## Mus musculus Maz (Myc-associated zinc finger protein)

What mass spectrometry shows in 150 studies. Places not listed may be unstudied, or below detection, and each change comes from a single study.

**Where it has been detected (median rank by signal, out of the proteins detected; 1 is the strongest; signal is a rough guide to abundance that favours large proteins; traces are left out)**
* bone marrow inflammatory monocytes: no. 1200 of 6700 (1 study)
* T-cell blasts: no. 940 of 4100 (1 study)
* BMA3.1A7 cells: no. 1100 of 5500 (1 study)
* blood progenitor cells: no. 1800 of 8300 (1 study)
* T cells: no. 1600 of 6100 (3 studies, 1600 to 4000)
* Th2 cells: no. 1800 of 7100 (1 study)
* J774A.1 cells: no. 1700 of 5900 (1 study)
* RAW264.7 cells: no. 1800 of 6200 (1 study)
* immortalized bone marrow-derived macrophages: no. 1800 of 5700 (2 studies, 1400 to 2200)
* bone marrow monocytes: no. 1500 of 4100 (1 study)
* blood myeloid cells: no. 2000 of 6000 (1 study)
* neural progenitor cells: no. 2100 of 6300 (1 study)
* cerebellum: no. 2100 of 6000 (5 studies, 1500 to 3700)
* lung tumor: no. 1900 of 4400 (1 study)
* retinal progenitor cells: no. 2000 of 4700 (1 study)
* pancreatic epithelial cells: no. 2200 of 5400 (1 study)
* inhibitory forebrain neurons: no. 1900 of 3800 (1 study)
* Hepa 1-6 cells: no. 2100 of 4500 (1 study)
* B16-F10 cells: no. 2800 of 7400 (1 study)
* Hoxb8 progenitor cells: no. 2300 of 4800 (1 study)
* bone marrow pro/pre-B cells: no. 2100 of 4200 (1 study)
* hematopoietic progenitor cells: no. 2800 of 6600 (1 study)
* olfactory bulb: no. 2500 of 5200 (2 studies, 2100 to 2800)
* spinal cord stem cell cultures: no. 2400 of 4900 (1 study)
* cerebral cortex: no. 2500 of 5000 (2 studies, 1300 to 3700)
* IMG microglial cells: no. 3200 of 7700 (2 studies, 2300 to 4000)
* retina: no. 2800 of 6100 (5 studies, 530 to 4100)
* γδT17 cells: no. 2900 of 6100 (1 study)
* B cells: no. 2900 of 6000 (3 studies, 1300 to 4400)
* CD4+ T cells: no. 3100 of 7100 (7 studies, 900 to 4100)
* spermatogonia: no. 3200 of 7300 (1 study)
* mast cells: no. 3100 of 6600 (1 study)
* CD8+ T cells: no. 3100 of 6700 (9 studies, middle half 2900 to 4400)
* preMegE bone marrow progenitors: no. 2500 of 4200 (1 study)
* bone marrow-derived macrophages: no. 3100 of 6400 (2 studies, 2100 to 4100)
* head: no. 3000 of 5800 (1 study)
* E0771 cells: no. 3000 of 6000 (1 study)
* MutuDC cells: no. 3300 of 6400 (1 study)
* colon epithelium (Mus musculus with Citrobacter rodentium): no. 3300 of 6300 (1 study)
* BV-2 cells: no. 3200 of 6100 (2 studies, 2300 to 4200)
* Neuro-2a cells: no. 3500 of 7200 (2 studies, 3100 to 4000)
* cortical neurons: no. 3100 of 5500 (5 studies, 2400 to 3400)
* posterior presomitic mesoderm: no. 3600 of 7400 (1 study)
* embryo: no. 3200 of 5700 (1 study)
* embryonic cerebral cortex: no. 3300 of 6200 (2 studies, 1900 to 4800)
* preCFU-E bone marrow progenitors: no. 2800 of 4400 (1 study)
* thymus: no. 3800 of 7900 (2 studies, 3700 to 4000)
* natural killer cells: no. 3000 of 4600 (1 study)
* pluripotent stem cells: no. 3700 of 7000 (1 study)
* primary neurons: no. 4200 of 9200 (1 study)
* cardiac outflow tract: no. 3500 of 6200 (1 study)
* somites: no. 3800 of 7500 (1 study)
* GT1-7 cells: no. 2900 of 4200 (1 study)
* anterior presomitic mesoderm: no. 3900 of 7500 (1 study)
* hippocampus: no. 3600 of 6600 (3 studies, 3600 to 4600)
* microglia: no. 3800 of 7200 (4 studies, 3300 to 4400)
* forebrain excitatory neurons: no. 3100 of 4700 (1 study)
* gastruloids: no. 3200 of 5000 (1 study)
* pancreatic islets: no. 4200 of 8500 (2 studies, 3900 to 4500)
* mIMCD-3 cells: no. 3100 of 4700 (1 study)
* spleen: no. 4100 of 7800 (4 studies, 3600 to 4600)
* embryonic stem cells: no. 3300 of 5200 (15 studies, middle half 2700 to 3400)
* embryonic fibroblasts: no. 4300 of 8200 (3 studies, 3800 to 5700)
* cortical neurons (Mus musculus with West Nile virus): no. 3300 of 4800 (1 study)
* spermatocytes: no. 4000 of 7000 (1 study)
* spleen B cells: no. 3500 of 5300 (1 study)
* cytotoxic T cells: no. 4000 of 6800 (3 studies, 3100 to 4100)
* Ba/F3 cells: no. 3700 of 5700 (1 study)
* ovary: no. 3800 of 5900 (1 study)
* Th17 cells: no. 3800 of 6000 (1 study)
* AML cells: no. 3700 of 5600 (1 study)
* cancer-associated fibroblasts: no. 3700 of 5500 (1 study)
* CGR8 cells: no. 3900 of 6000 (1 study)
* kidney: no. 4200 of 6800 (3 studies, 3700 to 7300)
* brain: no. 4700 of 8300 (5 studies, 2600 to 5800)
* spinal cord macrophages: no. 4800 of 8400 (1 study)
* lymph node T cells: no. 4400 of 7000 (1 study)
* thoracic aorta: no. 4800 of 7900 (1 study)
* round spermatids: no. 4600 of 7000 (1 study)
* hepatoma cells: no. 5100 of 8600 (1 study)
* kidney glomerulus: no. 6000 of 8800 (1 study)

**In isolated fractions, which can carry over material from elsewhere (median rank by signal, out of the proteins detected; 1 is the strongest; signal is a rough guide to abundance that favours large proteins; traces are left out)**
* T-cell blasts, T-cell immunological synaptosomes: no. 520 of 3300 (1 study)
* embryonic stem cells, chromatin: no. 1100 of 7900 (1 study)
* embryonic stem cells, nuclear extract: no. 810 of 3800 (1 study)
* pluripotent stem cells, chromatin: no. 1000 of 5600 (1 study)
* embryonic stem cells, nucleus: no. 970 of 4900 (2 studies, 760 to 1200)

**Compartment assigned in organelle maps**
* nuclear chromatin: E14TG2a cells
* chromatin: E14TG2a cells

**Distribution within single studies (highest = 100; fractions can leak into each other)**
* microglia 100, BV-2 cells 18, cultured microglia 2
* cerebellum 100, hippocampus 31, cerebral cortex 19
* fractions of neural stem cells: nucleus 100, whole 36, cytosol 24
* cerebellum 100, olfactory bulb 60, hippocampus 34, septum 32, down to tectum 28

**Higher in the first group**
* Acly shRNA knockdown vs control [mouse C3H10T1/2 cells]: 1.6-fold (n=3)
* Lonp1 siRNA knockdown (48 h) vs non-targeting siRNA [immortalized mouse embryonic fibroblasts]: quantified only in LONP1 KD (n=3)
* 48 h of epiblast-like cell induction vs untreated [mouse embryonic stem cells (E14TG2a) differentiated towards epiblast-like cells]: 1.9-fold (n=4)
* epiblast-like cells (48 h differentiation) vs naive embryonic stem cells, both wild type [epiblast-like cells differentiated for 48 h from mouse J1 embryonic stem cells vs naive mouse J1 embryonic stem cells cultured in 2i/LIF]: 1.7-fold (n=3)
* 48 h vs 0 h [mouse embryonic stem cell-derived gastruloids]: 1.9-fold (n=3)
* wild-type Citrobacter rodentium infection vs uninfected [intestinal epithelial cells isolated from the colon of mice]: 1.3-fold (n=2)
* spared nerve injury vs sham surgery, 14 days after [sciatic nerve of 4-week-old male mice]: 1.7-fold (n=6)
* early pachytene vs zygotene spermatocytes [sorted male germ cells from mouse testis]: 3.2-fold (n=3)

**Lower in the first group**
* LPS + IL-4 stimulation vs naive [primary B cells from mouse lymph nodes, activated in culture]: 2.3-fold (n=3)
* activated vs naive [primary B cells from mouse lymph nodes]: 3.3-fold (n=3)
* LPS and IL-4 (24 h) vs naive [CD19+ B cells sorted from lymph nodes of adult C57BL/6 mice]: 1.9-fold (n=3)
* TLR9 ligand added vs none, in wild-type B cells stimulated with anti-IgM and anti-CD40 [splenic CD23+ B cells from mice, purified and stimulated in vitro]: 1.5-fold (n=4)
* anti-CD40 (40 h) vs naive [B cells purified from lymph nodes of adult C57BL/6 mice]: 1.5-fold (n=3)
* anti-IgM (40 h) vs naive [B cells purified from lymph nodes of adult C57BL/6 mice]: 2-fold (n=3)
* anti-IgM + anti-CD40 (40 h) vs naive [B cells purified from lymph nodes of adult C57BL/6 mice]: 2-fold (n=3)
* 4 weeks vs 1 week of age [brain of C57BL/6J mice]: 1.7-fold (n=9)
* 2iL to serum/LIF for 3 days vs 2iL [mouse E14Tg2a embryonic stem cells]: 1.5-fold (n=3)
* 2iL to serum/LIF for 7 days vs 2iL [mouse E14Tg2a embryonic stem cells]: 1.6-fold (n=3)
* 4 weeks vs 1 week of age [kidney of C57BL/6J mice]: 2.5-fold (n=10)
* IgE and IL-4 vs untreated [cultured primary mouse mast cells]: 1.7-fold (n=4)
* IgE and IL-33 vs untreated [cultured primary mouse mast cells]: 2.2-fold (n=4)
* IL-4 and IL-33 vs untreated [cultured primary mouse mast cells]: 1.9-fold (n=4)
* IgE, IL-4 and IL-33 vs untreated [cultured primary mouse mast cells]: 2.2-fold (n=4)
* LPS vs untreated, in ROSA control knockout cells [RAW264.7-Dox-Cas9 mouse macrophage cells with Cas9 induced by doxycycline]: 2.6-fold (n=3)

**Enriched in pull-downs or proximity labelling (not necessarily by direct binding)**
* anti-MYT1L pull-down vs IgG control, in wild-type mice [immunoprecipitates from brain hemispheres of newborn (P0) mice]: 24-fold (n=3)
* anti-MYT1L pull-down vs IgG control, in heterozygous Myt1l mutant mice [immunoprecipitates from brain hemispheres of newborn (P0) mice]: 70-fold (n=3)
* anti-MYT1L pull-down vs IgG control, in homozygous Myt1l mutant mice [immunoprecipitates from brain hemispheres of newborn (P0) mice]: 54-fold (n=3)
* Klf2 pull-down vs control pull-down [nuclear extracts of mouse embryonic stem cells incubated with beads]: 3.2-fold (n=2, technical repeats)
* CBX7-TAF3 dual reader-BASU pull-down vs nuclear BASU alone [streptavidin pull-downs of nuclear lysates from mouse embryonic stem cells expressing BASU-tagged constructs]: 2.1-fold (n=4)
* TAF3 reader-BASU pull-down vs nuclear BASU alone [streptavidin pull-downs of nuclear lysates from mouse embryonic stem cells expressing BASU-tagged constructs]: 3.1-fold (n=4)
* EU-labelled vs no-EU control, 6 h of NANOG degradation [EU-RNA click-chemistry pull-downs from mouse embryonic stem cells]: quantified only in EU 6 h (n=3)
* TRIB3-tGFP pull-down vs tGFP alone [TurboGFP-Trap pull-downs from mouse IBA brown pre-adipocyte cells with doxycycline-inducible tGFP constructs]: 2.3-fold (n=3)

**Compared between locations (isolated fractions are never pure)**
* brain capillary fraction vs whole brain lysate [Mus musculus]: 7.5-fold higher (n=4)
* cerebellum vs frontal cortex [Mus musculus]: 3.1-fold higher (n=8)
* nucleus vs whole cell input [mouse neural stem cells]: 2.5-fold higher (n=4)
* nucleus vs cytosol [mouse neural stem cells]: 3.4-fold higher (n=4)
* TIS vs parental cell lysate [Mus musculus T-cell blasts]: 5.3-fold higher (n=3)

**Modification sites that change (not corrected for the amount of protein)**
* S361 phosphorylation (P56671): HBSS starvation (1 h) vs fed DMEM, in ULK1-re-expressing cells [ULK1/ULK2 double knockout mouse embryonic fibroblasts]: 2.7-fold lower (n=5)